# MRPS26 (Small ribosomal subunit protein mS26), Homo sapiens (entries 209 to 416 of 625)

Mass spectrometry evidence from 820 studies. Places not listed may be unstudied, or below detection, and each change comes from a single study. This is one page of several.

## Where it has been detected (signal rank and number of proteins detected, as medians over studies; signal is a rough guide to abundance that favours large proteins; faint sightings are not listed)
- skull  #2100 of 5100 (1 study)
- MDA-MB-231 cells  #2300 of 5700 (21 studies, middle half 1700 to 2900)
- KM12 cells  #2500 of 6700 (1 study)
- MIA PaCa-2 cells  #2300 of 6100 (7 studies, 1900 to 3300)
- fibroblasts (Homo sapiens with Human betaherpesvirus 5)  #2500 of 6900 (1 study)
- glioma stem cells  #2800 of 8500 (2 studies)
- Huh7 cells  #2600 of 7400 (9 studies, middle half 1800 to 2600)
- skeletal muscle fibers  #1700 of 3200 (1 study)
- Jurkat cells  #2400 of 6500 (13 studies, middle half 1700 to 2600)
- iPSC-derived cardiomyocyte differentiation culture  #2000 of 4400 (1 study)
- U1 cells (Homo sapiens with Human immunodeficiency virus 1)  #2400 of 6400 (1 study)
- PNT1A cells  #2200 of 5300 (1 study)
- A549-hACE2 cells  #2500 of 6700 (1 study)
- colon  #2000 of 4400 (3 studies, 1100 to 2900)
- colorectal adenoma  #2200 of 5200 (2 studies, 1700 to 2700)
- AsPC-1 cells  #2200 of 5300 (2 studies, 2100 to 2400)
- T47D cells  #2100 of 4800 (7 studies, 960 to 3700)
- induced pluripotent stem cells  #2700 of 7800 (13 studies, middle half 2300 to 3300)
- microglia  #2600 of 7200 (1 study)
- SIG-M5 cells  #2300 of 5800 (1 study)
- C3A cells  #1800 of 3400 (1 study)
- cardiac organoids  #2200 of 5200 (2 studies, 2100 to 2300)
- glioblastoma cells  #2500 of 6800 (4 studies, 2300 to 3300)
- OVSAHO cells  #2200 of 5000 (1 study)
- A549-hACE2 cells (Homo sapiens with Severe acute respiratory syndrome coronavirus 2)  #2500 of 6700 (1 study)
- THP-1 cells  #2400 of 6100 (9 studies, middle half 2200 to 2900)
- SNU-C5 cells (Homo sapiens with Escherichia coli)  #2900 of 9100 (1 study)
- AC16 cells (Homo sapiens with Severe acute respiratory syndrome coronavirus 2)  #2000 of 4400 (1 study)
- HCT116 cells  #2400 of 5700 (28 studies, middle half 1900 to 2800)
- IGROV1 cells  #2200 of 5200 (1 study)
- MDA-MB-468 cells  #2500 of 6700 (3 studies, 2000 to 2900)
- JSQ-3 cells  #1800 of 3300 (1 study)
- SCC61 cells  #1800 of 3300 (1 study)
- embryoid bodies  #2700 of 7200 (1 study)
- T cells  #2000 of 4200 (4 studies, 1700 to 2300)
- RKO cells  #2400 of 6100 (6 studies, 2200 to 2900)
- SNU-C5 cells  #2800 of 8000 (1 study)
- fibroblastic foci  #1600 of 2700 (1 study)
- cancer-associated fibroblasts  #2600 of 6700 (2 studies, 2400 to 2700)
- LS174T cells  #2200 of 4700 (2 studies, 2000 to 2300)
- kidney tubules  #2200 of 5000 (1 study)
- astrocytes (Homo sapiens with Severe acute respiratory syndrome coronavirus 2)  #2300 of 5600 (1 study)
- LS1034 cells  #2800 of 7900 (1 study)
- SQ20B cells  #1800 of 3200 (1 study)
- bone marrow mesenchymal stem cells  #2300 of 5500 (2 studies, 2000 to 2700)
- hippocampus  #2200 of 5000 (2 studies, 1500 to 3000)
- breast tumor  #2200 of 4700 (4 studies, 1700 to 2800)
- ME-1 cells  #2400 of 5800 (1 study)
- HPAC cells  #2500 of 6100 (1 study)
- MOLM-13 cells  #2800 of 7600 (2 studies, 2400 to 3100)
- SK-N-BE(2) cells (Homo sapiens with Human alphaherpesvirus 3)  #2400 of 5600 (1 study)
- MUTZ-3 cells  #2000 of 4200 (1 study)
- SET-2 cells  #2400 of 5900 (1 study)
- H9 embryonic stem cells  #2100 of 4600 (1 study)
- bladder cancer cell lines  #2200 of 4900 (1 study)
- RD cells (Homo sapiens with Enterovirus A71)  #1600 of 2600 (1 study)
- U2OS cells  #2600 of 6600 (13 studies, middle half 2300 to 3400)
- Expi293F cells  #1900 of 3400 (1 study)
- OE19 cells  #1800 of 3200 (1 study)
- NCI-H292 cells  #2500 of 6000 (1 study)
- NB1 cells  #3000 of 8300 (2 studies, 2900 to 3000)
- ovarian tumor  #2900 of 8100 (2 studies, 2700 to 3200)
- 1321N1 cells  #3400 of 11000 (1 study)
- iPSC-derived myoblasts  #2500 of 5700 (1 study)
- glioblastoma primary cells  #1800 of 3200 (1 study)
- hepatocytes  #2000 of 3900 (4 studies, 1700 to 2600)
- iPSC-derived astrocytes  #2700 of 6800 (4 studies, 1400 to 3400)
- Purkinje cells  #1900 of 3400 (1 study)
- colorectal tumor  #2900 of 8000 (2 studies, 2300 to 3500)
- adipocytes  #1800 of 3000 (1 study)
- CuFi-5 cells  #2000 of 3700 (1 study)
- Kasumi-1 cells  #2400 of 5200 (2 studies, 2100 to 2600)
- UM-UC-3 cells  #2400 of 5200 (1 study)
- pancreatic cancer cell lines  #1900 of 3500 (1 study)
- adrenal gland  #2700 of 6900 (2 studies, 2300 to 3200)
- OV231 cells  #2800 of 7200 (1 study)
- craniopharyngioma  #2000 of 3600 (1 study)
- tumor pericytes  #2500 of 5600 (1 study)
- BT-549 cells  #2500 of 5900 (4 studies, 1100 to 3100)
- astrocytes  #2500 of 5600 (1 study)
- NCI-H660 cells  #3200 of 9500 (1 study)
- Huh7 xenograft tumor (Homo sapiens with Mus musculus)  #2200 of 4400 (1 study)
- MM.1S cells  #2600 of 5900 (7 studies, 1500 to 3400)
- HEL92.1.7 cells  #2600 of 5800 (1 study)
- KURAMOCHI cells  #2400 of 5100 (1 study)
- foreskin fibroblasts  #2800 of 7200 (1 study)
- HepAD38 cells  #2200 of 4400 (1 study)
- skeletal muscle  #2000 of 3700 (2 studies, 1900 to 2100)
- T2 cells  #2300 of 4700 (1 study)
- iPSC-derived neurons  #2800 of 6800 (6 studies, 770 to 3900)
- Hs 578T cells  #2500 of 5600 (2 studies, 1800 to 3300)
- CD4+ T cells  #3000 of 7700 (2 studies, 1600 to 4300)
- SW1990 cells  #2800 of 7000 (1 study)
- soleus muscle  #2300 of 4700 (2 studies, 980 to 3600)
- HSC-6 cells  #1900 of 3200 (1 study)
- SK-N-SH cells  #1900 of 3300 (1 study)
- OVCAR-3 cells  #3200 of 8700 (2 studies, 3100 to 3200)
- neural stem cells  #3100 of 8400 (2 studies, 2800 to 3400)
- MelJuso cells  #2000 of 3400 (1 study)
- hepatocyte spheroids  #2100 of 3700 (1 study)
- SK-N-SH cells (Homo sapiens with Severe acute respiratory syndrome coronavirus 2)  #2300 of 4600 (1 study)
- LPS141 cells  #2800 of 6600 (1 study)
- OCI-AML5 cells  #2600 of 5900 (1 study)
- patient-derived tumoroids  #2800 of 6600 (1 study)
- DLD-1 cells  #2500 of 5200 (6 studies, 2200 to 4100)
- Ramos cells  #2600 of 5500 (4 studies, 920 to 3100)
- A549 cells (Homo sapiens with Influenza B virus)  #2500 of 5300 (1 study)
- KMS-34 cells  #2300 of 4700 (1 study)
- AML cells  #2600 of 5800 (4 studies, 1800 to 3200)
- H441 cells  #3000 of 7700 (2 studies, 2900 to 3100)
- BT-474 cells  #2600 of 5800 (4 studies, 1500 to 3900)
- exocrine pancreas  #2800 of 6700 (1 study)
- Caco-2 cells  #2500 of 5200 (5 studies, 1500 to 3700)
- midbrain organoids  #2700 of 6300 (1 study)
- brainstem organoids  #1900 of 3000 (1 study)
- RMG-1 cells  #1700 of 2500 (1 study)
- MOLT-4 cells  #2600 of 5600 (2 studies, 2500 to 2700)
- dermal fibroblasts  #2700 of 5800 (5 studies, 2100 to 5200)
- OPM-2 cells  #3100 of 8100 (1 study)
- medulloblastoma  #3100 of 7700 (2 studies, 2400 to 3800)
- lung  #3300 of 8800 (3 studies, 2100 to 3700)
- ES-2 cells  #2400 of 4800 (1 study)
- bile duct  #2400 of 4600 (1 study)
- glioblastoma stem cells  #1900 of 2900 (2 studies, 1500 to 2300)
- GP2d cells  #2800 of 6200 (1 study)
- SW48 cells  #2000 of 3400 (1 study)
- U937 cells  #2700 of 5800 (5 studies, 1700 to 4200)
- iPSC-derived midbrain progenitor cells  #2900 of 6700 (1 study)
- bone marrow stromal stem cells  #2100 of 3700 (1 study)
- PL-21 cells  #2700 of 5700 (1 study)
- A549 cells (Homo sapiens with Simian adenovirus Y25 with Severe acute respiratory syndrome coronavirus 2)  #2800 of 6400 (1 study)
- PC-3 cells  #2900 of 6600 (8 studies, middle half 2300 to 4000)
- ChiPS4 cells  #2200 of 3900 (1 study)
- VCaP cells  #2800 of 6300 (2 studies, 2300 to 3300)
- hepatic stellate cells  #2900 of 6400 (1 study)
- HFF-1 cells (Homo sapiens with Human betaherpesvirus 5)  #2500 of 5100 (1 study)
- brain  #2700 of 5500 (2 studies, 2600 to 2700)
- KG-1a cells  #2800 of 6000 (1 study)
- diffuse intrinsic pontine glioma cells  #2100 of 3300 (1 study)
- ARPE-19 cells  #3300 of 8300 (1 study)
- MEL202 R625G-DEG cells  #3200 of 7900 (1 study)
- SU.86.86 cells  #3200 of 7900 (1 study)
- KG-1 cells  #2800 of 6000 (1 study)
- Ishikawa cells  #3000 of 6800 (1 study)
- SK-N-SH cells (Homo sapiens with West Nile virus)  #2100 of 3200 (1 study)
- cerebral organoids  #3200 of 7500 (3 studies, 3100 to 4700)
- coronary artery smooth muscle cells  #2300 of 3800 (1 study)
- NB4 cells  #2800 of 6000 (1 study)
- DU145 cells  #2900 of 6200 (2 studies, 2000 to 3800)
- vertebra  #2800 of 5700 (1 study)
- SCC-25 cells  #2100 of 3300 (1 study)
- SK-N-SH cells (Homo sapiens with Japanese encephalitis virus)  #2100 of 3200 (1 study)
- A431/CCKBR cells  #2200 of 3500 (1 study)
- A549 cells (Homo sapiens with Severe acute respiratory syndrome coronavirus 2)  #2500 of 4500 (3 studies, 1800 to 2700)
- JeKo-1 cells  #2700 of 5500 (1 study)
- HK-2 cells (Homo sapiens with Severe acute respiratory syndrome coronavirus 2)  #2400 of 4300 (1 study)
- Panc-1 cells  #3000 of 6600 (5 studies, 1800 to 3800)
- nasal epithelium ALI culture (Homo sapiens with Severe acute respiratory syndrome coronavirus 2)  #2400 of 4300 (1 study)
- nasal epithelium ALI culture  #2400 of 4300 (1 study)
- NIH:OVCAR-3 cells  #2600 of 4900 (1 study)
- lung adenocarcinoma cells  #3100 of 7100 (2 studies, 1000 to 5200)
- HaCaT cells (Homo sapiens with Human alphaherpesvirus 1)  #2800 of 5800 (1 study)
- HPNE cells  #2600 of 4900 (1 study)
- skin organoid epidermis  #3100 of 7100 (1 study)
- pancreatic islets  #2800 of 5800 (2 studies, 2800 to 2900)
- endothelial colony forming cells  #3400 of 8300 (1 study)
- aortic endothelial cells  #2900 of 6100 (2 studies, 2200 to 3700)
- HD-MB03 cells  #2500 of 4300 (2 studies, 2000 to 3000)
- HCC1937 cells  #2400 of 4100 (1 study)
- Caco-2 cells (Homo sapiens with Severe acute respiratory syndrome coronavirus 2)  #2700 of 5100 (4 studies, 1800 to 2900)
- LGG275 astrocytoma cells  #2800 of 5300 (1 study)
- TEX cells  #3100 of 6800 (1 study)
- T-ALL cells  #3300 of 7500 (1 study)
- RPE1 cells  #2600 of 4600 (3 studies, 1800 to 3200)
- 143B cells  #2600 of 4500 (1 study)
- muscle-tendon tissue  #2100 of 3000 (1 study)
- sensorimotor cortex  #2200 of 3200 (1 study)
- internal thoracic artery endothelial cells  #2100 of 3000 (1 study)
- cultured adipocytes  #3000 of 6000 (1 study)
- kidney tubulointerstitium  #3200 of 6800 (1 study)
- dermal microvascular endothelial cells  #3100 of 6700 (2 studies, 3000 to 3300)
- low-grade serous ovarian carcinoma cell lines  #2800 of 5500 (1 study)
- ovarian clear cell carcinoma cells  #3000 of 6100 (1 study)
- pancreatic duct-like organoids  #2800 of 5200 (2 studies, 2700 to 2800)
- HMy2.C1R cells  #3400 of 7700 (1 study)
- A-498 cells  #3300 of 7400 (1 study)
- monocyte-derived macrophages  #2900 of 5700 (4 studies, 2300 to 3400)
- iPSC-derived neuronal cells  #3400 of 7600 (1 study)
- EOL-1 cells  #3000 of 5900 (1 study)
- fibroblasts  #3300 of 7300 (3 studies, 1700 to 4800)
- PEO1 cells  #3100 of 6300 (1 study)
- HFF-1 cells  #2900 of 5400 (3 studies, 2100 to 3900)
- primary hepatocytes  #2900 of 5400 (2 studies, 2600 to 3100)
- NBL-S cells  #2400 of 3900 (1 study)
- KBM-7 cells  #3400 of 7500 (1 study)
- anterior lens capsule  #2900 of 5500 (1 study)
- TT cells  #3500 of 8100 (1 study)
- SK-OV-3 cells  #2600 of 4400 (2 studies)
- skin fibroblasts  #3400 of 7300 (2 studies, 2400 to 4300)
- Capan-2 cells  #2800 of 4900 (1 study)
- HLE-B3 cells  #2700 of 4600 (1 study)
- patient-derived glioblastoma cells  #2500 of 4100 (1 study)
- CD4+CCR6+ T cells  #2800 of 5000 (1 study)
- Burkitt lymphoma tumor  #2800 of 4900 (1 study)
- pelvis  #2900 of 5400 (1 study)
- liver metastasis  #3300 of 7000 (1 study)
- MM6 cells  #3100 of 5900 (1 study)
- OCI-AML2 cells  #2900 of 5200 (2 studies, 2800 to 3000)